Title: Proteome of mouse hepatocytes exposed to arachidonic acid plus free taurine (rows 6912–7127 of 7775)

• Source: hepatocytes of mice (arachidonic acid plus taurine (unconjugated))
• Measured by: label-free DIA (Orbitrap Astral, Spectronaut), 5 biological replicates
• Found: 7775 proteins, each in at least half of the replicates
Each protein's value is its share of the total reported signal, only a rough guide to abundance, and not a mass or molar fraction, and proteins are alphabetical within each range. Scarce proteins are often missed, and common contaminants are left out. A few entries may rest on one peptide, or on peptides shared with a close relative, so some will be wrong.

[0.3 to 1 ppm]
• RIKEN cDNA 2410002F23 gene (2410002F23Rik)
• Protein ABHD13 (Abhd13)
• BRCA1-A complex subunit Abraxas 1 (Abraxas1)
• Acylphosphatase-2 (Acyp2)
• Pro-adrenomedullin (Adm)
• Anaphase-promoting complex subunit 10 (Anapc10)
• Anaphase-promoting complex subunit 15 (Anapc15)
• Anaphase-promoting complex subunit 5 (Anapc5)
• Ankyrin repeat domain-containing protein 33B (Ankrd33b)
• Aprataxin (Aptx)
• Arfaptin-2 (Arfip2)
• Rho GTPase-activating protein 26 (Arhgap26)
• Rho guanine nucleotide exchange factor 16 (Arhgef16)
• ADP-ribosylation factor-like protein 10 (Arl10)
• ARL14 effector protein (Arl14ep)
• Armadillo repeat-containing protein 6 (Armc6)
• Putative Polycomb group protein ASXL2 (Asxl2)
• Autophagy-related protein 2 homolog B (Atg2b)
• Uncharacterized protein C1orf122 homolog (B1ARW8)
• BAG family molecular chaperone regulator 4 (Bag4)
• Protein BANP (Banp)
• Bcl-2-binding component 3 (Bbc3)
• Bcl-2-like protein 2 (Bcl2l2)
• Class E basic helix-loop-helix protein 40 (Bhlhe40)
• Complement C1q tumor necrosis factor-related protein 5 (C1qtnf5)
• Guanine nucleotide exchange factor C9orf72 homolog (C9orf72)
• Calcitonin gene-related peptide type 1 receptor (Calcrl)
• Protein CASC3 (Casc3)
• Coiled-coil domain-containing protein 126 (Ccdc126)
• Coiled-coil domain-containing protein 141 (Ccdc141)
• Cyclin-Y-like protein 1 (Ccnyl1)
• Cell cycle progression protein 1 (Ccpg1)
• C-C chemokine receptor-like 2 (Ccrl2)
• CD48 antigen (Cd48)
• Dual specificity protein phosphatase CDC14B (Cdc14b)
• Hsp90 co-chaperone Cdc37-like 1 (Cdc37l1)
• Cdc42 effector protein 2 (Cdc42ep2)
• CDKN2AIP N-terminal-like protein (Cdkn2aipnl)
• Chromodomain Y-like protein (Cdyl)
• Carboxylic ester hydrolase (Ces1b)
• Rab proteins geranylgeranyltransferase component A 1 (Chm)
• Protein Churchill (Churc1)
• CLK4-associating serine/arginine rich protein (Clasrp)
• CKLF-like MARVEL transmembrane domain-containing protein 7 (Cmtm7)
• Contactin-associated protein-like 2 (Cntnap2)
• Cytochrome c oxidase assembly factor 8 (Coa8)
• Collagen alpha-4(VI) chain (Col6a4)
• Cyclic AMP-responsive element-binding protein 3 (Creb3)
• Cyclic AMP-responsive element-binding protein 3-like protein 3 (Creb3l3)
• cAMP-responsive element modulator (Crem)
• Cytokine receptor-like factor 3 (Crlf3)
• CREB-regulated transcription coactivator 1 (Crtc1)
• CREB-regulated transcription coactivator 2 (Crtc2)
• Chondroitin sulfate N-acetylgalactosaminyltransferase 2 (Csgalnact2)
• CTTNBP2 N-terminal-like protein (Cttnbp2nl)
• Deubiquitinase DESI2 (Desi2)
• DIS3-like exonuclease 1 (Dis3l)
• Dolichyldiphosphatase 1 (Dolpp1)
• Protein DOP1A (Dop1a)
• Probable E3 ubiquitin-protein ligase DTX2 (Dtx2)
• Dual specificity protein phosphatase 12 (Dusp12)
• Endothelial cell-specific chemotaxis regulator (Ecscr)
• ETS-related transcription factor Elf-1 (Elf1)
• Transcription elongation factor 1 homolog (Elof1)
• Elongator complex protein 6 (Elp6)
• Echinoderm microtubule-associated protein-like 1 (Eml1)
• Alpha-endosulfine (Ensa)
• Enhancer of polycomb homolog 1 (Epc1)
• Mammalian ependymin-related protein 1 (Epdr1)
• Interferon-gamma-inducible GTPase Ifgga4 protein (F830016B08Rik)
• Protein FAM76A (Fam76a)
• FAST kinase domain-containing protein 3, mitochondrial (Fastkd3)
• F-box/LRR-repeat protein 8 (Fbxl8)
• F-box only protein 46 (Fbxo46)
• Protein fem-1 homolog B (Fem1b)
• Flt3-interacting zinc finger protein 1 (Fiz1)
• Folliculin (Flcn)
• Glial fibrillary acidic protein (Gfap)
• GTPase IMAP family member 5 (Gimap5)
• Glomulin (Glmn)
• Germ cell-less protein-like 1 (Gmcl1)
• N-acetylglucosamine-1-phosphotransferase subunit gamma (Gnptg)
• G protein-coupled receptor kinase 6 (Grk6)
• GTP-binding protein 2 (Gtpbp2)
• Protein GUCD1 (Gucd1)
• Heparan-sulfate 6-O-sulfotransferase 1 (Hs6st1)
• 3 beta-hydroxysteroid dehydrogenase/Delta 5-->4-isomerase type 1 (Hsd3b1)
• Insulin-like growth factor 2 mRNA-binding protein 2 (Igf2bp2)
• Insulin-like growth factor-binding protein 7 (Igfbp7)
• Immunoglobulin kappa chain variable 12-41 (Igkv12-41)
• Zinc finger protein Pegasus (Ikzf5)
• L-amino-acid oxidase (Il4i1)
• Inhibitor of growth protein 1 (Ing1)
• SOSS complex subunit C (Inip)
• Interleukin-1 receptor-associated kinase 3 (Irak3)
• Interferon regulatory factor 2-binding protein 1 (Irf2bp1)
• Interferon regulatory factor 5 (Irf5)
• Integrin beta-1-binding protein 1 (Itgb1bp1)
• Small conductance calcium-activated potassium channel protein 2 (Kcnn2)
• Lysine-specific demethylase 4B (Kdm4b)
• Lysine-specific demethylase 6A (Kdm6a)
• DNA/RNA-binding protein KIN17 (Kin)
• Beta-klotho (Klb)
• Kelch-like protein 25 (Klhl25)
• Lysine-rich nucleolar protein 1 (Knop1)
• Lysine-rich coiled-coil protein 1 (Krcc1)
• Keratin, type II cytoskeletal 7 (Krt7)
• Lysophosphatidic acid receptor 6 (Lpar6)
• Mitogen-activated protein kinase kinase kinase 7 (Map3k7)
• Microtubule-associated protein tau (Mapt)
• Membrane-bound transcription factor site-2 protease (Mbtps2)
• Mediator of RNA polymerase II transcription subunit 30 (Med30)
• Methylated-DNA--protein-cysteine methyltransferase (Mgmt)
• MICAL-like protein 1 (Micall1)
• E3 ubiquitin-protein ligase makorin-1 (Mkrn1)
• DNA mismatch repair protein Mlh1 (Mlh1)
• Motile sperm domain-containing protein 3 (Mospd3)
• E3 ubiquitin-protein ligase MSL2 (Msl2)
• Myotubularin-related protein 12 (Mtmr12)
• Mitotic-spindle organizing protein 1 (Mzt1)
• Nuclear receptor coactivator 6 (Ncoa6)
• NEDD4 family-interacting protein 2 (Ndfip2)
• Protein NEDD1 (Nedd1)
• Nucleolus and neural progenitor protein (Nepro)
• U3 small nucleolar RNA-associated protein NOL7 (Nol7)
• Nitric oxide synthase, inducible (Nos2)
• GATOR1 complex protein NPRL3 (Nprl3)
• Non-structural maintenance of chromosomes element 1 homolog (Nsmce1)
• 5'-nucleotidase domain containing 2 (Nt5dc2)
• Oxidized purine nucleoside triphosphate hydrolase (Nudt1)
• Alpha-1-acid glycoprotein 3 (Orm3)
• P2Y purinoceptor 4 (P2ry4)
• PAXIP1-associated glutamate-rich protein 1A (Pagr1a)
• Pantothenate kinase 2, mitochondrial (Pank2)
• Peroxisomal N(1)-acetyl-spermine/spermidine oxidase (Paox)
• Poly(ADP-ribose) glycohydrolase (Parg)
• Pre-B-cell leukemia transcription factor-interacting protein 1 (Pbxip1)
• 3',5'-cyclic-AMP phosphodiesterase 4C (Pde4c)
• [Pyruvate dehydrogenase [acetyl-transferring]]-phosphatase 1, mitochondrial (Pdp1)
• PHD finger protein 20-like protein 1 (Phf20l1)
• DNA-directed RNA polymerase III subunit RPC4 (Polr3d)
• Protein O-mannose kinase (Pomk)
• Protein phosphatase 1 regulatory subunit 16A (Ppp1r16a)
• Protein arginine N-methyltransferase 6 (Prmt6)
• Pre-mRNA-splicing factor 18 (Prpf18)
• Proline-rich protein 14 (Prr14)
• Synaptic plasticity regulator PANTS (Q3U595)
• UPF0415 protein C7orf25 homolog (Q91WD4)
• Ras-related protein Rab-31 (Rab31)
• Ras-related protein Rab-3A (Rab3a)
• RNA-binding protein 4B (Rbm4b)
• Roquin-1 (Rc3h1)
• RCC1 and BTB domain-containing protein 1 (Rcbtb1)
• Rho-related GTP-binding protein RhoU (Rhou)
• Ribonuclease H2 subunit A (Rnaseh2a)
• E3 ubiquitin-protein ligase RNF135 (Rnf135)
• RING finger protein 225 (Rnf225)
• E3 ubiquitin-protein ligase RNF25 (Rnf25)
• Arginine/serine-rich coiled-coil protein 2 (Rsrc2)
• Selenocysteine insertion sequence-binding protein 2-like (Secisbp2l)
• Sestrin-2 (Sesn2)
• Vesicle transport protein SFT2A (Sft2d1)
• Phosphatidylcholine:ceramide cholinephosphotransferase 1 (Sgms1)
• Protein shisa-8 (Shisa8)
• Sodium/bile acid cotransporter 7 (Slc10a7)
• Monocarboxylate transporter 6 (Slc16a5)
• Solute carrier family 25 member 47 (Slc25a47)
• Equilibrative nucleoside transporter 3 (Slc29a3)
• Choline transporter-like protein 3 (Slc44a3)
• Schlafen family member 5 (Slfn5)
• SWI/SNF-related matrix-associated actin-dependent regulator of chromatin subfamily A-like protein 1 (Smarcal1)
• Structural maintenance of chromosomes protein 6 (Smc6)
• Small integral membrane protein 1 (Smim1)
• Single-strand selective monofunctional uracil DNA glycosylase (Smug1)
• E3 ubiquitin-protein ligase SMURF2 (Smurf2)
• Sorting nexin-21 (Snx21)
• Sorting nexin-24 (Snx24)
• SPARC (Sparc)
• Signal peptide peptidase-like 2B (Sppl2b)
• Metalloreductase STEAP2 (Steap2)
• Serine/threonine-protein kinase 35 (Stk35)
• Stathmin (Stmn1)
• Small VCP/p97-interacting protein (Svip)
• Synaptotagmin-12 (Syt12)
• SUZ RNA-binding domain-containing (Szrd1)
• Tyrosyl-DNA phosphodiesterase 2 (Tdp2)
• 52 kDa repressor of the inhibitor of the protein kinase (Thap12)
• Peroxynitrite isomerase THAP4 (Thap4)
• Novel Thioesterase superfamily domain and Saposin A-type domain containing protein (0610012H03Rik) (Them7)
• Protein THEMIS2 (Themis2)
• TLE family member 5 (Tle5)
• Protein kish-B (Tmem167b)
• Tumor necrosis factor alpha-induced protein 3 (Tnfaip3)
• Tumor necrosis factor receptor superfamily member 14 (Tnfrsf14)
• Trinucleotide repeat-containing gene 6B protein (Tnrc6b)
• Tumor protein D53 (Tpd52l1)
• Tripartite motif-containing 30D (Trim30d)
• E3 ubiquitin-protein ligase TRIM7 (Trim7)
• Hamartin (Tsc1)
• Tetraspanin-8 (Tspan8)
• Ubiquitin-like protein 7 (Ubl7)
• Ubiquitin domain-containing protein 1 (Ubtd1)
• Upstream stimulatory factor 2 (Usf2)
• von Hippel-Lindau disease tumor suppressor (Vhl)
• WAS/WASL-interacting protein family member 2 (Wipf2)
• DNA repair protein complementing XP-A cells homolog (Xpa)
• Splicing factor YJU2 (Yju2)
• Zinc finger and BTB domain containing 2 (Zbtb2)
• Zinc finger protein 444 (Zfp444)
• Regulator of sex-limitation candidate 16 (Zfp874b)
• Zinc finger FYVE domain-containing protein 16 (Zfyve16)
• Abscission/NoCut checkpoint regulator (Zfyve19)
• Zinc finger MYM-type protein 4 (Zmym4)
• Zinc finger protein 609 (Znf609)
• Zinc finger protein 687 (Znf687)
• U2 small nuclear ribonucleoprotein auxiliary factor 35 kDa subunit-related protein 2 (Zrsr2)